Title: I79_023269 (Isoamyl acetate-hydrolyzing esterase 1 homolog), Cricetulus griseus [G3IHH9]

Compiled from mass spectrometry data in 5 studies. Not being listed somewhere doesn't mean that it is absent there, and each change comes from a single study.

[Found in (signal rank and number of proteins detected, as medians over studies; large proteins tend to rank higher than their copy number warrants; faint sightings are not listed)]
• CHO-K1 cells	rank 920 of 3700 (4 studies, 370 to 1500)
• CHO cells	rank 730 of 1100 (1 study)
• CHO-K1GS cells	rank 2700 of 4700 (1 study)

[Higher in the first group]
• non-antibody-producing CHO-K1GS cells grown in shake-flask culture; stationary phase (168 h) vs exponential growth phase (96 h): 1.6-fold (n=4)